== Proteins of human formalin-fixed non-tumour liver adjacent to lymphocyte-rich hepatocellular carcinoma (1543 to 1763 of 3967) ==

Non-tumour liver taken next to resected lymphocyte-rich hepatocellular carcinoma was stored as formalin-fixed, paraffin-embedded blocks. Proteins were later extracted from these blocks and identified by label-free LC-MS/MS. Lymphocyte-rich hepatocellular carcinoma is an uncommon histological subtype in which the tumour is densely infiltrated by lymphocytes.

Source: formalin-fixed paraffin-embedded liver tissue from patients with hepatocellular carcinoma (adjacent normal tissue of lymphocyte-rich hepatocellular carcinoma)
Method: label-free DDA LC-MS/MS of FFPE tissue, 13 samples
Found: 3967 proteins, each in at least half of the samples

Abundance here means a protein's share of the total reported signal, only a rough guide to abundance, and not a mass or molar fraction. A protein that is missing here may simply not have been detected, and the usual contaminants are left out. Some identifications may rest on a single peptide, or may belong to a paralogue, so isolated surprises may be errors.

HDDC3 (Guanosine-3',5'-bis(diphosphate) 3'-pyrophosphohydrolase MESH1): 30 ppm
CZIB (CXXC motif containing zinc binding protein): 30 ppm
PRG4 (Proteoglycan 4): 30 ppm
PLIN3 (Perilipin-3): 30 ppm
GPNMB (Transmembrane glycoprotein NMB): 30 ppm
RETSAT (All-trans-retinol 13,14-reductase): 30 ppm
EIF3H (Eukaryotic translation initiation factor 3 subunit H): 30 ppm
SSBP1 (Single-stranded DNA-binding protein, mitochondrial): 30 ppm
PRODH2 (Hydroxyproline dehydrogenase): 30 ppm
POLR2E (DNA-directed RNA polymerases I, II, and III subunit RPABC1): 30 ppm
CD74 (HLA class II histocompatibility antigen gamma chain): 30 ppm
F12 (Coagulation factor XII): 30 ppm
CYP51A1 (Lanosterol 14-alpha demethylase): 30 ppm
TOMM40 (Mitochondrial import receptor subunit TOM40 homolog): 30 ppm
STOML2 (Stomatin-like protein 2, mitochondrial): 30 ppm
IFI35 (Interferon-induced 35 kDa protein): 30 ppm
SEC24A (Protein transport protein Sec24A): 30 ppm
CRKL (Crk-like protein): 29 ppm
API5 (Apoptosis inhibitor 5): 29 ppm
ADD1 (Alpha-adducin): 29 ppm
PLOD3 (Multifunctional procollagen lysine hydroxylase and glycosyltransferase LH3): 29 ppm
RNASE3 (Eosinophil cationic protein): 29 ppm
UBA5 (Ubiquitin-like modifier-activating enzyme 5): 29 ppm
SULT1A2 (Sulfotransferase 1A2): 29 ppm
MRPS34 (Small ribosomal subunit protein mS34): 29 ppm
SMU1 (WD40 repeat-containing protein SMU1): 29 ppm
CDH1 (Cadherin-1): 29 ppm
LCN2 (Neutrophil gelatinase-associated lipocalin): 29 ppm
ANGPTL6 (Angiopoietin-related protein 6): 29 ppm
CYP4F12 (Cytochrome P450 4F12): 29 ppm
PLCH1 (1-phosphatidylinositol 4,5-bisphosphate phosphodiesterase eta-1): 29 ppm
ARPC5L (Actin-related protein 2/3 complex subunit 5-like protein): 29 ppm
LMNB2 (Lamin-B2): 29 ppm
INF2 (Inverted formin-2): 29 ppm
NOMO2 (BOS complex subunit NOMO2): 29 ppm
YWHAG (14-3-3 protein gamma): 29 ppm
RBM39 (RNA-binding protein 39): 28 ppm
PACSIN3 (Protein kinase C and casein kinase substrate in neurons protein 3): 28 ppm
MECP2 (Methyl-CpG-binding protein 2): 28 ppm
PDXDC1 (Pyridoxal-dependent decarboxylase domain-containing protein 1): 28 ppm
MARS1 (Methionine--tRNA ligase, cytoplasmic): 28 ppm
GYG2 (Glycogenin-2): 28 ppm
NDRG1 (Protein NDRG1): 28 ppm
ACOT9 (Acyl-coenzyme A thioesterase 9, mitochondrial): 28 ppm
CLEC4G (C-type lectin domain family 4 member G): 28 ppm
MYDGF (Myeloid-derived growth factor): 28 ppm
ATPAF2 (ATP synthase mitochondrial F1 complex assembly factor 2): 28 ppm
IQCA1 (Dynein regulatory complex protein 11): 28 ppm, found in 12 of 13
ANXA3 (Annexin A3): 28 ppm
SCARB1 (Scavenger receptor class B member 1): 28 ppm
CAPRIN1 (Caprin-1): 28 ppm
GBA3 (Cytosolic beta-glucosidase): 28 ppm
ABCB7 (Iron-sulfur clusters transporter ABCB7, mitochondrial): 28 ppm
DNM1L (Dynamin-1-like protein): 28 ppm
MRPL17 (Large ribosomal subunit protein bL17m): 28 ppm
MEMO1 (Protein MEMO1): 28 ppm
OAS3 (2'-5'-oligoadenylate synthase 3): 28 ppm
ARFGAP2 (ADP-ribosylation factor GTPase-activating protein 2): 28 ppm
EMD (Emerin): 28 ppm
ABCE1 (ATP-binding cassette sub-family E member 1): 28 ppm
BCS1L (Mitochondrial chaperone BCS1): 28 ppm
RAC1 (Ras-related C3 botulinum toxin substrate 1): 28 ppm
WDR77 (Methylosome protein WDR77): 28 ppm
GSTM3 (Glutathione S-transferase Mu 3): 28 ppm
ADAR (Double-stranded RNA-specific adenosine deaminase): 27 ppm
TPD52L2 (Tumor protein D54): 27 ppm
RSU1 (Ras suppressor protein 1): 27 ppm
DHRS3 (Short-chain dehydrogenase/reductase 3): 27 ppm
PGK2 (Phosphoglycerate kinase 2): 27 ppm, found in 10 of 13
TRMU (Mitochondrial tRNA-specific 2-thiouridylase 1): 27 ppm
PLBD1 (Phospholipase B-like 1): 27 ppm
RNPS1 (RNA-binding protein with serine-rich domain 1): 27 ppm
SURF4 (Surfeit locus protein 4): 27 ppm
L2HGDH (L-2-hydroxyglutarate dehydrogenase, mitochondrial): 27 ppm
ATP6V1G1 (V-type proton ATPase subunit G 1): 27 ppm
PABPC4 (Polyadenylate-binding protein 4): 27 ppm
PLG (Plasminogen): 27 ppm
SF3B1 (Splicing factor 3B subunit 1): 27 ppm
MRC1 (Macrophage mannose receptor 1): 27 ppm
ELMO2 (Engulfment and cell motility protein 2): 27 ppm
APOD (Apolipoprotein D): 27 ppm
DCAF11 (DDB1- and CUL4-associated factor 11): 27 ppm
NLN (Neurolysin, mitochondrial): 27 ppm
BID (BH3-interacting domain death agonist): 27 ppm
NMT1 (Glycylpeptide N-tetradecanoyltransferase 1): 27 ppm
AGK (Acylglycerol kinase, mitochondrial): 26 ppm
DNAJA3 (DnaJ homolog subfamily A member 3, mitochondrial): 26 ppm
NIPSNAP2 (Protein NipSnap homolog 2): 26 ppm
SRRM2 (Serine/arginine repetitive matrix protein 2): 26 ppm
CHMP2A (Charged multivesicular body protein 2a): 26 ppm
PHKG2 (Phosphorylase b kinase gamma catalytic chain, liver/testis isoform): 26 ppm
NUDT3 (Diphosphoinositol polyphosphate phosphohydrolase 1): 26 ppm
SRP9 (Signal recognition particle 9 kDa protein): 26 ppm
TBCB (Tubulin-folding cofactor B): 26 ppm
ME1 (NADP-dependent malic enzyme): 26 ppm
CRP (C-reactive protein): 26 ppm, found in 11 of 13
DNAJB11 (DnaJ homolog subfamily B member 11): 26 ppm
UBR4 (E3 ubiquitin-protein ligase UBR4): 26 ppm
RPRD1B (Regulation of nuclear pre-mRNA domain-containing protein 1B): 26 ppm
RPL32 (Large ribosomal subunit protein eL32): 26 ppm
LBR (Delta(14)-sterol reductase LBR): 26 ppm
TRIM25 (E3 ubiquitin/ISG15 ligase TRIM25): 26 ppm
UBE2I (SUMO-conjugating enzyme UBC9): 26 ppm
PITHD1 (PITH domain-containing protein 1): 26 ppm
EIF4E (Eukaryotic translation initiation factor 4E): 26 ppm
ADPRS (ADP-ribosylhydrolase ARH3): 25 ppm
RABL3 (Rab-like protein 3): 25 ppm
APOC1 (Apolipoprotein C-I): 25 ppm
PUS1 (Pseudouridylate synthase 1 homolog): 25 ppm
HUWE1 (E3 ubiquitin-protein ligase HUWE1): 25 ppm
SRSF4 (Serine/arginine-rich splicing factor 4): 25 ppm
NDUFV2 (NADH dehydrogenase [ubiquinone] flavoprotein 2, mitochondrial): 25 ppm
OPA1 (Dynamin-like GTPase OPA1, mitochondrial): 25 ppm
MIX23 (Protein MIX23): 25 ppm
SEC22B (Vesicle-trafficking protein SEC22b): 25 ppm
PALLD (Palladin): 25 ppm
EIF1 (Eukaryotic translation initiation factor 1): 25 ppm
TACO1 (Translational activator of cytochrome c oxidase 1): 25 ppm
TUBB2B (Tubulin beta-2B chain): 25 ppm
MYG1 (MYG1 exonuclease): 25 ppm
IDH3B (Isocitrate dehydrogenase [NAD] subunit beta, mitochondrial): 25 ppm
THYN1 (Thymocyte nuclear protein 1): 25 ppm
MAPRE1 (Microtubule-associated protein RP/EB family member 1): 25 ppm
CAB39 (Calcium-binding protein 39): 25 ppm
RAB21 (Ras-related protein Rab-21): 25 ppm
RAD23A (UV excision repair protein RAD23 homolog A): 25 ppm
NAE1 (NEDD8-activating enzyme E1 regulatory subunit): 25 ppm
SHFL (Shiftless antiviral inhibitor of ribosomal frameshifting protein): 25 ppm
ZFR (Zinc finger RNA-binding protein): 25 ppm
NPM1 (Nucleophosmin): 25 ppm
CALU (Calumenin): 24 ppm
SRM (Spermidine synthase): 24 ppm
TJP2 (Tight junction protein 2): 24 ppm
NUP62 (Nuclear pore glycoprotein p62): 24 ppm
THUMPD1 (THUMP domain-containing protein 1): 24 ppm
PSME3 (Proteasome activator complex subunit 3): 24 ppm
CYBB (NADPH oxidase 2): 24 ppm
MMRN2 (Multimerin-2): 24 ppm
CFI (Complement factor I): 24 ppm
TCEA1 (Transcription elongation factor A protein 1): 24 ppm
MX1 (Interferon-induced GTP-binding protein Mx1): 24 ppm
C1QC (Complement C1q subcomponent subunit C): 24 ppm
AGMO (Alkylglycerol monooxygenase): 24 ppm
PPME1 (Protein phosphatase methylesterase 1): 24 ppm
DHCR7 (7-dehydrocholesterol reductase): 24 ppm
GPAM (Glycerol-3-phosphate acyltransferase 1, mitochondrial): 24 ppm
ISOC2 (Isochorismatase domain-containing protein 2): 24 ppm
AHSA1 (Activator of 90 kDa heat shock protein ATPase homolog 1): 24 ppm
COQ5 (2-methoxy-6-polyprenyl-1,4-benzoquinol methylase, mitochondrial): 24 ppm
IMPDH2 (Inosine-5'-monophosphate dehydrogenase 2): 24 ppm
CSE1L (Exportin-2): 24 ppm
SSRP1 (FACT complex subunit SSRP1): 24 ppm
DAP3 (Small ribosomal subunit protein mS29): 24 ppm, found in 11 of 13
COLGALT1 (Procollagen galactosyltransferase 1): 24 ppm
MSH2 (DNA mismatch repair protein Msh2): 24 ppm
OLA1 (Obg-like ATPase 1): 24 ppm
XPNPEP1 (Xaa-Pro aminopeptidase 1): 24 ppm
ITPR2 (Inositol 1,4,5-trisphosphate-gated calcium channel ITPR2): 23 ppm
XRN2 (5'-3' exoribonuclease 2): 23 ppm
UBA7 (Ubiquitin-like modifier-activating enzyme 7): 23 ppm
ENPEP (Glutamyl aminopeptidase): 23 ppm
ACSF3 (Malonate--CoA ligase ACSF3, mitochondrial): 23 ppm
ARHGEF1 (Rho guanine nucleotide exchange factor 1): 23 ppm
MRI1 (Methylthioribose-1-phosphate isomerase): 23 ppm
DYSF (Dysferlin): 23 ppm
TBXAS1 (Thromboxane-A synthase): 23 ppm
NEK9 (Serine/threonine-protein kinase Nek9): 23 ppm
CRK (Adapter molecule crk): 23 ppm
PAFAH2 (Platelet-activating factor acetylhydrolase 2, cytoplasmic): 23 ppm
CTSC (Dipeptidyl peptidase 1): 23 ppm
PTGR2 (Prostaglandin reductase 2): 23 ppm
EGFR (Epidermal growth factor receptor): 23 ppm
DNAJB1 (DnaJ homolog subfamily B member 1): 23 ppm
KTN1 (Kinectin): 23 ppm
NDUFC2 (NADH dehydrogenase [ubiquinone] 1 subunit C2): 23 ppm
PIN4 (Peptidyl-prolyl cis-trans isomerase NIMA-interacting 4): 23 ppm
BSG (Basigin): 23 ppm
ACSL4 (Long-chain-fatty-acid--CoA ligase 4): 23 ppm
CSK (Tyrosine-protein kinase CSK): 23 ppm
PRMT1 (Protein arginine N-methyltransferase 1): 23 ppm
DCAKD (Dephospho-CoA kinase domain-containing protein): 23 ppm
SERPINH1 (Serpin H1): 23 ppm
RECQL (ATP-dependent DNA helicase Q1): 23 ppm
MFN2 (Mitofusin-2): 23 ppm
COA3 (Cytochrome c oxidase assembly factor 3 homolog, mitochondrial): 23 ppm
RNF213 (E3 ubiquitin-protein ligase RNF213): 23 ppm
EIF5 (Eukaryotic translation initiation factor 5): 23 ppm
SERPINF1 (Pigment epithelium-derived factor): 23 ppm
MRPL57 (Large ribosomal subunit protein mL63): 22 ppm
EIF2S2 (Eukaryotic translation initiation factor 2 subunit 2): 22 ppm
RBM25 (RNA-binding protein 25): 22 ppm
CD38 (ADP-ribosyl cyclase/cyclic ADP-ribose hydrolase 1): 22 ppm
SCPEP1 (Retinoid-inducible serine carboxypeptidase): 22 ppm
DDX46 (Probable ATP-dependent RNA helicase DDX46): 22 ppm
TTC21A (Tetratricopeptide repeat protein 21A): 22 ppm
NIF3L1 (NIF3-like protein 1): 22 ppm
NAGA (Alpha-N-acetylgalactosaminidase): 22 ppm
UFD1 (Ubiquitin recognition factor in ER-associated degradation protein 1): 22 ppm
SMARCE1 (SWI/SNF-related matrix-associated actin-dependent regulator of chromatin subfamily E member 1): 22 ppm
DGLUCY (D-glutamate cyclase, mitochondrial): 22 ppm
SEC14L4 (SEC14-like protein 4): 22 ppm
VPS26B (Vacuolar protein sorting-associated protein 26B): 22 ppm
PPA2 (Inorganic pyrophosphatase 2, mitochondrial): 22 ppm
MNDA (Myeloid cell nuclear differentiation antigen): 22 ppm
SEC23IP (SEC23-interacting protein): 22 ppm
VPS25 (Vacuolar protein-sorting-associated protein 25): 22 ppm
GPHN (Gephyrin): 22 ppm, found in 11 of 13
NAGLU (Alpha-N-acetylglucosaminidase): 22 ppm
ARHGAP45 (Rho GTPase-activating protein 45): 22 ppm
TARS2 (Threonine--tRNA ligase, mitochondrial): 22 ppm
DDX21 (Nucleolar RNA helicase 2): 22 ppm
ACOT7 (Cytosolic acyl coenzyme A thioester hydrolase): 22 ppm
TRAPPC5 (Trafficking protein particle complex subunit 5): 21 ppm
VPS26A (Vacuolar protein sorting-associated protein 26A): 21 ppm
SDHD (Succinate dehydrogenase [ubiquinone] cytochrome b small subunit, mitochondrial): 21 ppm
PARVA (Alpha-parvin): 21 ppm
PARS2 (Probable proline--tRNA ligase, mitochondrial): 21 ppm
CLTA (Clathrin light chain A): 21 ppm
APOC2 (Apolipoprotein C-II): 21 ppm
HCLS1 (Hematopoietic lineage cell-specific protein): 21 ppm
ABCB8 (Mitochondrial potassium channel ATP-binding subunit): 21 ppm